Title: PA4198 – Probable AMP-binding enzyme, Pseudomonas aeruginosa

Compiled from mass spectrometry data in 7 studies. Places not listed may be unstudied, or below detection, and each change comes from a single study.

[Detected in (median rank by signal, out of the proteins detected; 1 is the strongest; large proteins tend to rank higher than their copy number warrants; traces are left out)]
cultured cells (Pseudomonas aeruginosa with Pseudomonas phage WCHPA-P1); no. 720 of 3400 (1 study)
cultured cells; no. 1300 of 3300 (6 studies, 820 to 2300)

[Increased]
oxaborole-resistant mutant 7 vs wild type, in Pseudomonas aeruginosa cultured in LB medium to early stationary phase: 1.5-fold (n=4)